MGAT3, Beta-1,4-mannosyl-glycoprotein 4-beta-N-acetylglucosaminyltransferase in Homo sapiens [Q09327]

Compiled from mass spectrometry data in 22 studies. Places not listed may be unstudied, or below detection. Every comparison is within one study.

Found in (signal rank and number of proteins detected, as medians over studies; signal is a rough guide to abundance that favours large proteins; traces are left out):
• intestinal epithelial cell monolayers [rank 2000 of 5500 (1 study)]
• intestinal organoid monolayers (Homo sapiens with microbial community) [rank 2600 of 6300 (1 study)]
• placenta barrier model [rank 2800 of 7000 (1 study)]
• pancreatic tumor epithelium [rank 1900 of 3200 (1 study)]
• jejunal enterocytes [rank 3000 of 6200 (1 study)]
• bile duct [rank 2700 of 4600 (1 study)]
• OPM-2 cells [rank 3800 of 8100 (1 study)]
• enteroids [rank 3600 of 6300 (1 study)]
• trophoblast stem cells [rank 3000 of 4400 (1 study)]
• exocrine pancreas parenchyma [rank 3500 of 5900 (1 study)]
• OCI-Ly1 cells [rank 4400 of 7900 (1 study)]
• TEX cells [rank 4200 of 6800 (1 study)]
• RC-K8 cells [rank 4600 of 7800 (1 study)]
• pancreas [rank 4100 of 6200 (1 study)]
• colon organoids [rank 4900 of 7400 (1 study)]
• JJN-3 cells [rank 5200 of 8400 (1 study)]
• Merkel cell carcinoma xenograft tumor (Homo sapiens with Mus musculus) [rank 6000 of 11000 (1 study)]
• MM.1S cells [rank 5700 of 8300 (1 study)]

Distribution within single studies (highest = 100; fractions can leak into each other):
• large intestine cancer cell lines 100, biliary tract cancer cell lines 48, thyroid cancer cells 33, endometrium cancer cell lines 31, down to urinary tract cancer cells 29
• CCRF-SB cells 100, COG-LL-356h cells 84, COG-LL-332h cells 71, MN-60 cells 62, down to ALL-PO cells 6

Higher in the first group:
• perihilar cholangiocarcinoma vs intrahepatic cholangiocarcinoma on normal liver [fresh-frozen tumour tissue from patients with liver or bile duct cancers]: 5.6× (n=5)
• basal-out suspension culture vs Matrigel culture, both in differentiation medium for 6 days [human jejunal enteroids derived from adult stem cells]: 5.6× (n=4)
• apical-out suspension culture vs Matrigel culture, both in differentiation medium for 6 days [human jejunal enteroids derived from adult stem cells]: 8.6× (n=4)
• 10 µM TBBPS vs DMSO (8 days) [in vitro differentiated human SGBS adipocytes]: quantified only in TBBPS 10 µM 8d (n=4)
• 10 µM TCBPS vs DMSO (8 days) [in vitro differentiated human SGBS adipocytes]: quantified only in TCBPS 10 µM 8d (n=4)
• hypoxia vs normoxia, both at pH 6.4 [human SW1222 colorectal cancer cells]: 1.6× (n=3)
• acidic pH 6.4 vs pH 7.4, both in hypoxia [human SW1222 colorectal cancer cells]: 1.6× (n=3)

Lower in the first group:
• term vs second trimester gestation [extracellular vesicles isolated from human amniotic fluid]: 2.8× (n=6)